**Lipids in blood plasma of healthy adult humans, positive-mode targeted lipidomics**

EDTA plasma was drawn from healthy adults who served as controls in a study of Friedreich's ataxia, an inherited neurodegenerative disease caused by deficiency of frataxin, a mitochondrial protein needed to assemble iron-sulfur clusters. Lipids were extracted with butanol/methanol and measured by targeted reversed-phase LC-MS in positive ion mode, which suits sphingomyelins, lysophosphatidylcholines, cholesteryl esters, triglycerides and ceramides.

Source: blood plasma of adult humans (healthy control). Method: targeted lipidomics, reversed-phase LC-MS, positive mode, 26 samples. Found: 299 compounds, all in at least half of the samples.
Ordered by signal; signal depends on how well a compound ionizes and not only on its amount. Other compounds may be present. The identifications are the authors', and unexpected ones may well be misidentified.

1. SM 34:1;O2
2. LPC 16:0
3. CE 18:2
4. SM 42:2;O2
5. SM 40:1;O2
6. TG 16:0_18:1_18:1
7. SM 42:3;O2
8. SM 42:1;O2
9. PC O-16:0/20:4
10. SM 40:2;O2
11. LPC 18:2
12. TG 16:0_18:1_18:2
13. LPC 18:0
14. TG 16:0_18:2_18:2
15. SM 34:2;O2
16. SM 38:1;O2
17. TG 16:0_16:0_18:1
18. SM 38:3;O2
19. TG 18:1_18:1_18:1
20. SM 32:1;O2
21. CE 20:4
22. LPC 18:1
23. TG 18:1_18:1_18:2
24. PC O-18:0/18:1
25. TG 14:0_18:1_18:1
26. SM 36:1;O2
27. TG 18:1_18:2_18:2
28. CE 18:1
29. TG 16:0_16:0_18:2
30. SM 36:2;O2
31. PC O-16:0/16:0
32. SM 38:2;O2
33. TG 18:0_18:1_18:1
34. SM 34:0;O2
35. PC O-18:0/22:4
36. TG 16:0_18:1_18:3
37. TG 18:2_18:2_18:2
38. TG 16:0_18:0_18:1
39. TG 14:0_16:0_18:0
40. LPC 20:4
41. TG 16:1_18:1_18:2
42. CE 22:6
43. TG 18:0_18:1_18:2
44. PC O-18:0/20:3
45. TG 15:0_18:1_18:1
46. TG 14:0_16:0_18:1
47. TG 17:0_18:1_18:1
48. SM 36:0;O2
49. TG 16:0_18:1_20:4
50. TG 16:0_16:0_18:0
51. SM 36:3;O2
52. TG 16:0_18:2_18:3
53. Cer 18:1;O2/24:0
54. TG 14:0_16:0_18:2
55. CE 20:5
56. PC O-18:0/22:6
57. CE 20:3
58. TG 18:1_18:2_18:3
59. TG 18:1_18:1_18:3
60. TG 18:1_18:2_20:4
61. LPC 16:1
62. TG 16:0_18:1_22:6
63. TG 14:0_16:1_18:2
64. LPC 20:3
65. TG 18:0_18:2_18:2
66. PC O-18:0/16:0
67. TG 18:0_18:0_18:1
68. TG 14:0_18:2_18:2
69. LPC 17:0
70. TG 15:0_18:1_18:2
71. TG 16:0_18:1_22:5
72. TG 14:0_16:0_16:0
73. SM 32:2;O2
74. TG 15:0_16:0_18:1
75. TG 16:0_17:0_18:1
76. TG 17:0_18:1_18:2
77. CE 18:3
78. TG 18:1_18:1_20:3
79. TG 16:0_16:1_18:3
80. SM 44:3;O2
81. LPC 14:0
82. TG 18:2_18:2_18:3
83. TG 12:0_16:0_18:1
84. SM 44:2;O2
85. TG 16:0_17:1_18:1
86. TG 16:0_18:0_18:0
87. DG 18:1_18:1
88. LPC 15:0
89. LPC 22:6
90. SM 32:0;O2
91. TG 15:0_18:2_18:2
92. TG 14:0_16:1_18:0
93. TG 15:0_16:0_18:2
94. Cer 18:1;O2/22:0
95. TG 18:1_18:1_20:1
96. CE 22:5
97. TG 18:2_18:2_20:4
98. Cer 18:1;O2/23:0
99. TG 12:0_16:0_18:2
100. TG 18:1_18:1_20:0
101. Cer 18:2;O2/24:0
102. TG 16:0_17:1_18:2
103. Cer 18:1;O2/24:1
104. TG 12:0_18:1_18:2
105. TG 14:1_16:0_18:1
106. TG 17:1_18:1_18:2
107. TG 15:0_16:0_18:0
108. CAR 18:1
109. DG 18:1_18:2
110. LPC 22:5
111. LPC 18:3
112. TG 17:1_18:1_18:1
113. HexCer 18:1;O2/24:0
114. TG 12:0_16:0_16:0
115. TG 14:1_16:0_18:2
116. CAR 16:0
117. PE P-18:0/18:2
118. TG 17:1_18:2_18:2
119. TG 16:1_18:2_18:3
120. TG 14:0_16:0_16:1
121. TG 18:1_18:1_22:5
122. Hex2Cer 18:1;O2/16:0
123. HexCer 18:1;O2/22:0
124. LPC 20:5
125. SM 44:1;O2
126. LPC 20:1
127. TG 17:0_18:0_18:1
128. LPC 20:0
129. LPC 20:2
130. CE 16:1
131. TG 14:0_18:2_18:3
132. CAR 18:2
133. LPC 17:1
134. TG 18:1_18:1_22:4
135. Cer 19:1;O2/24:0
136. TG 18:1_18:1_22:0
137. TG 18:1_18:2_22:5
138. PE P-18:0/20:4
139. CE 16:0
140. CAR 14:1
141. CAR 12:0
142. TG 16:0_18:3_18:3
143. TG 14:0_15:0_18:1
144. TG 14:0_17:1_18:1
145. TG 18:0_18:0_18:0
146. TG 16:0_18:0_20:0
147. TG 18:2_18:3_18:3
148. DG 18:2_18:2
149. PE P-16:0/18:2
150. TG 12:0_16:0_16:1
151. TG 12:0_14:0_18:1
152. LPC 24:0
153. HexCer 18:1;O2/24:1
154. Hex2Cer 18:1;O2/24:1
155. DG 16:0_18:1
156. TG 15:0_16:1_18:2
157. TG 18:1_18:2_20:1
158. TG 16:0_17:0_18:0
159. TG 18:1_18:2_22:6
160. PE P-16:0/20:4
161. CAR 18:0
162. Hex3Cer 18:1;O2/16:0
163. LPC 22:4
164. HexCer 18:1;O2/23:0
165. DG 16:0_18:2
166. PE P-16:0/22:6
167. Cer 18:2;O2/22:0
168. DG 18:1_20:4
169. TG 16:0_16:0_17:1
170. LPC 19:0
171. TG 14:0_16:0_22:6
172. Cer 18:2;O2/23:0
173. PE P-18:1/20:4
174. Cer 18:1;O/24:0
175. PE P-18:0/18:1
176. CE 20:2
177. CAR 14:2
178. TG 10:0_16:0_18:1
179. CE 22:4
180. TG 17:0_18:2_20:4
181. HexCer 18:1;O2/16:0
182. LPC O-16:0
183. TG 18:2_18:3_20:4
184. TG 14:0_15:0_18:2
185. PE P-18:0/22:6
186. PE P-16:0/18:1
187. TG 18:2_18:2_22:6
188. LPE 18:2
189. TG 16:0_18:1_24:0
190. TG 15:0_18:2_18:3
191. CAR 14:0
192. CAR 16:1
193. TG 17:1_18:0_18:1
194. LPE 18:0
195. TG 18:0_18:1_22:4
196. TG 18:1_18:2_20:0
197. CAR 24:0
198. Cer 18:2;O2/24:1
199. TG 18:1_18:1_22:1
200. Cer 19:1;O2/24:1
201. PE P-18:0/22:5
202. Cer 18:1;O/22:0
203. TG 18:0_18:0_20:4
204. LPE 18:1
205. SM 34:3;O2
206. CE 18:0
207. DG 16:1_18:1
208. LPE 16:0
209. Cer 18:0;O2/24:0
210. Hex3Cer 18:1;O2/24:1
211. TG 18:1_18:2_22:0
212. LPC 22:0
213. LPC O-18:1
214. TG 18:1_18:2_24:0
215. Cer 18:0;O/24:0
216. TG 18:0_18:2_22:6
217. TG 18:0_18:1_20:0
218. LPC 19:1
219. Hex2Cer 18:1;O2/24:0
220. PE P-18:1/22:6
221. Cer 18:1;O2/20:0
222. HexCer 18:2;O2/24:0
223. PE P-16:0/22:4
224. TG 15:0_16:1_16:1
225. TG 18:1_18:2_22:1
226. TG 18:0_18:1_19:1
227. TG 14:0_16:0_17:0
228. Cer 19:1;O2/22:0
229. Sphingosine 1-phosphate
230. TG 18:1_18:1_24:1
231. Hex2Cer 18:2;O2/16:0
232. HexCer 18:2;O2/22:0
233. Cer 19:1;O2/23:0
234. Hex2Cer 18:1;O2/22:0
235. DG 18:0_18:1
236. Hex3Cer 18:1;O2/24:0
237. Cer 18:0;O/22:0
238. TG 18:0_18:2_19:1
239. TG 12:0_15:0_18:1
240. Cer 18:0;O2/22:0
241. DG 18:1_18:3
242. LPC O-18:0
243. Cer 18:1;O2/26:0
244. Cer 18:0;O2/24:1
245. Hex3Cer 18:1;O2/22:0
246. TG 18:1_18:2_24:1
247. DG 18:0_18:2
248. LPC 24:1
249. PE P-18:0/22:4
250. Cer 18:0;O/24:1
251. Hex2Cer 18:1;O2/24:2
252. DG 16:0_16:0
253. TG 18:1_18:1_26:0
254. TG 18:0_18:1_22:0
255. TG 18:2_18:2_20:0
256. TG 16:0_16:0_22:0
257. HexCer 18:1;O2/20:0
258. Cer 18:2;O2/25:0
259. DG 18:2_18:3
260. HexCer 18:2;O2/24:1
261. DG 16:1_18:2
262. Cer 18:0;O2/23:0
263. LPC 22:1
264. TG 16:0_18:0_22:0
265. Cer 18:1;O2/18:0
266. Cer 18:1;O2/16:0
267. Hex3Cer 18:1;O2/18:0
268. DG 14:0_18:1
269. HexCer 18:1;O2/18:0
270. CAR 20:1
271. Hex2Cer 18:1;O2/14:0
272. HexCer 18:1;O2/24:2
273. DG 16:0_18:0
274. DG 18:0_18:0
275. DG 18:1_20:3
276. NAE 16:0
277. CAR 20:0
278. Cer 19:0;O/24:0
279. Cer 18:0;O2/16:0
280. Cer 18:1;O2/26:1
281. LPE 20:4
282. TG 18:1_18:2_26:0
283. NAE 18:1
284. CAR 20:2
285. NAE 18:0
286. Sphingadienine 1-phosphate
287. LPC O-20:0
288. CAR 20:3
289. DG 18:1_20:0
290. CAR 20:4
291. TG 18:1_18:2_26:1
292. Cer 19:0;O/24:1
293. LPE 22:6
294. Hex3Cer 18:1;O2/20:0
295. Hex2Cer 18:1;O2/18:0
296. Sphingosine
297. Hex2Cer 18:1;O2/20:0
298. NAE 18:2
299. PE P-16:0/20:5

Sphingomyelins lead, with SM 34:1;O2 first, followed by lysophosphatidylcholine 16:0, cholesteryl linoleate and triglycerides built mostly from palmitate, oleate and linoleate, which matches the fatty acid make-up typical of human plasma lipoproteins. Ether-linked phosphatidylcholines such as PC O-16:0/20:4 also rank high. Ionization efficiency differs widely between lipid classes, so signal intensities should not be read as relative amounts across classes.